# Vitis vinifera VIT_13s0019g05370 (Histone H2B) [F6HNA5]

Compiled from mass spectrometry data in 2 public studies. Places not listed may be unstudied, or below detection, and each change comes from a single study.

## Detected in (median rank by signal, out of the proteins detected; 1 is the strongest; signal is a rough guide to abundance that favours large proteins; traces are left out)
- berry mesocarp: #370 of 1400 (1 study)
- berry skin: #350 of 1000 (1 study)
- berry skin (Vitis vinifera with Vitis labrusca): #330 of 820 (1 study)
- berry skin (Vitis vinifera with Vitis berlandieri with Vitis riparia): #390 of 1000 (1 study)